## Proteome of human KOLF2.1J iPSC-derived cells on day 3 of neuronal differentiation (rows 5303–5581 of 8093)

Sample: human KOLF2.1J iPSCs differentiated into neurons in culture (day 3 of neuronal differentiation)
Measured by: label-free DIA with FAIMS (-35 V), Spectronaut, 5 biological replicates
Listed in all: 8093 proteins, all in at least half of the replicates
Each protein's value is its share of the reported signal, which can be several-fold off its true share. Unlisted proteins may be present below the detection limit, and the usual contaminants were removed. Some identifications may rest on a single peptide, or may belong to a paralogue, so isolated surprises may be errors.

symbol,abundance (ppm),found_in
FBXL7,13,5/5
BTBD2,13,5/5
NHSL3,13,5/5
RAVER2,13,5/5
ITPR1,13,5/5
SNAPIN,13,5/5
DECR1,13,5/5
TSPYL5,13,5/5
INTS9,13,5/5
QRICH1,13,5/5
ENDOG,13,5/5
PEX13,13,5/5
PDCD10,13,5/5
IKBKG,13,5/5
USP30,13,5/5
EMC6,13,5/5
TTC21B,13,5/5
PLPP6,13,5/5
KIF19,13,5/5
NXT1,13,5/5
KIF20A,13,5/5
HLCS,13,5/5
TIAM2,13,5/5
GGA3,13,5/5
CUL7,13,5/5
DYNLT1,13,5/5
PRR11,13,5/5
CTNND2,13,5/5
TMEM126A,13,5/5
APTX,13,5/5
TRMU,13,5/5
IMPACT,13,5/5
SPPL3,13,5/5
KLF3,13,5/5
ACVR2B,13,5/5
LEO1,13,5/5
HEATR5B,13,5/5
TBC1D22A,13,5/5
TAF10,13,5/5
INPP5D,13,5/5
DNAJB5,13,5/5
PI4K2A,13,5/5
WDR37,13,5/5
ATP5ME,13,5/5
CLGN,13,5/5
ARHGEF40,13,5/5
RTL8C,13,5/5
EPB41L4A,13,5/5
LMF2,13,5/5
TBC1D7,13,5/5
GREB1,13,5/5
DOCK4,13,5/5
PLCD3,13,5/5
POP5,13,5/5
EPCAM,13,5/5
HELZ,13,5/5
ATP6V0D1,13,5/5
EPN2,13,5/5
ZHX2,13,5/5
NETO2,13,5/5
ZNF501,13,5/5
PKD2,13,5/5
BCAR1,13,5/5
ZFYVE26,13,5/5
SEMA5B,13,5/5
CCDC93,13,5/5
KCTD6,13,5/5
UXS1,13,5/5
USP46,13,5/5
MTPAP,13,5/5
TMEM165,13,5/5
IGBP1,13,5/5
CENPB,13,5/5
ALKBH1,13,5/5
HOMEZ,13,5/5
ATP1A2,13,5/5
TMA16,13,5/5
KIRREL2,13,5/5
ERBIN,13,5/5
PANK1,13,5/5
DPP7,13,5/5
GALT,13,5/5
TMEM68,13,5/5
PLPP7,13,4/5
SNRNP35,13,5/5
CENPQ,13,5/5
ZFC3H1,13,5/5
TSEN54,13,5/5
DCHS1,13,5/5
PPP4R4,13,5/5
TSEN2,13,5/5
CENPE,13,5/5
CA4,13,5/5
PRKAA2,13,5/5
TGS1,13,5/5
MTHFR,13,5/5
KLHDC4,13,5/5
SGCB,13,5/5
HSD17B8,13,5/5
MOB3A,13,4/5
RAB30,13,5/5
CNTFR,13,5/5
TMEM94,13,5/5
MAP1LC3B2/MAP1LC3B,13,5/5
THSD7A,13,5/5
MTG1,13,5/5
ENPP4,13,5/5
ZBTB21,13,5/5
TACC3,13,5/5
ZIC2,13,5/5
TANC1,13,5/5
MOSPD2,13,5/5
TNS3,13,5/5
LARP6,13,5/5
FBXL19,13,5/5
CNTNAP5,13,4/5
FBXO16,13,5/5
PEX1,13,5/5
AKAP17A,13,5/5
N4BP1,13,5/5
RPAP2,13,5/5
SNAP25,13,5/5
SOX5,13,5/5
LPCAT3,13,5/5
C1orf122,13,5/5
EIF2AK4,13,5/5
MYOT,13,4/5
RABL2B,13,5/5
TSTD2,13,5/5
NEURL4,13,5/5
CAND2,13,5/5
SRRM4,13,5/5
DNAJB12,13,5/5
MMADHC,13,5/5
IGF1R,13,5/5
TP53INP2,13,5/5
NUDT4,13,5/5
NOTCH1,13,5/5
TFB2M,13,5/5
SUPT7L,13,5/5
HPCA,13,5/5
SENP7,13,5/5
TANGO6,13,5/5
HMGXB4,13,5/5
NEPRO,13,5/5
ACTR3B,13,5/5
ALG6,13,5/5
SETD5,13,5/5
PDP1,13,5/5
GINS4,13,5/5
GUK1,13,5/5
SYF2,13,5/5
ASIC4,13,3/5
WWC3,13,5/5
NLRX1,13,5/5
MINK1,13,5/5
LTV1,13,5/5
CC2D1B,13,5/5
EFNB2,13,5/5
SLC35E1,13,5/5
TDRD3,13,5/5
CSNK1G3,13,5/5
CERS2,13,5/5
MRPL28,13,5/5
ITFG1,13,5/5
DNAJB2,13,5/5
SELENOO,13,5/5
CLYBL,13,5/5
PRMT9,13,5/5
ELAPOR2,13,5/5
FIZ1,13,5/5
CIC,13,5/5
CCDC92,12,5/5
GAB1,12,5/5
OXR1,12,5/5
SGO2,12,5/5
SUV39H1,12,5/5
NUDT6,12,5/5
MND1,12,5/5
SULF1,12,5/5
TTC27,12,5/5
TCP11L1,12,5/5
TP53,12,5/5
SURF2,12,5/5
ROBO2,12,5/5
ATG2B,12,5/5
CRELD2,12,5/5
RUNX1T1,12,5/5
MIX23,12,5/5
TMT1A,12,5/5
VAV3,12,5/5
FERRY3,12,5/5
NOM1,12,5/5
CTBP2,12,5/5
PPP6R2,12,5/5
PMEL,12,5/5
CLU,12,5/5
NAP1L5,12,5/5
ALG13,12,4/5
RABGEF1,12,5/5
SPAG5,12,5/5
PACS1,12,5/5
B3GALT6,12,5/5
ATP6V1G1,12,4/5
RAB22A,12,5/5
RAP2A,12,5/5
CPEB4,12,5/5
PLOD2,12,5/5
TMCO6,12,5/5
CERS1,12,5/5
MRPL27,12,5/5
ZBED4,12,5/5
PROM1,12,5/5
LENG1,12,5/5
PET100,12,5/5
ZXDC,12,5/5
MORC4,12,5/5
PKMYT1,12,5/5
MID1,12,5/5
DCBLD2,12,5/5
GHDC,12,5/5
LMF1,12,5/5
ZFP82,12,5/5
MRNIP,12,5/5
CDK10,12,5/5
MFSD8,12,5/5
LZTR1,12,5/5
LIN54,12,5/5
JAK1,12,5/5
GON4L,12,5/5
ESS2,12,5/5
RAB11FIP1,12,5/5
VWA5B2,12,5/5
RTN2,12,5/5
PIBF1,12,5/5
BORCS6,12,5/5
IFT172,12,5/5
LRRC29,12,4/5
POMGNT2,12,5/5
NAPG,12,5/5
CDCA7L,12,5/5
FLYWCH2,12,5/5
EOGT,12,5/5
WDR83,12,5/5
PELO,12,5/5
EIF2D,12,5/5
MKRN1,12,5/5
NEMF,12,5/5
CCNT2,12,5/5
TMTC2,12,5/5
CAMK2G,12,5/5
LOXL2,12,5/5
PIAS3,12,5/5
ARID2,12,5/5
ARPC3,12,5/5
PURA,12,5/5
HUS1,12,5/5
GLRX,12,5/5
TEFM,12,5/5
HJURP,12,5/5
DCAF16,12,5/5
BACH1,12,5/5
MTMR7,12,5/5
WDSUB1,12,5/5
TYRO3,12,5/5
PHLPP1,12,5/5
BRIP1,12,5/5
SV2A,12,5/5
PACC1,12,5/5
MED19,12,5/5
RDH13,12,5/5
RLIM,12,5/5
MAML1,12,5/5
CROCC,12,5/5
CCN2,12,5/5
FAM193B,12,5/5
KDM8,12,5/5
SIAH1,12,5/5
ASRGL1,12,5/5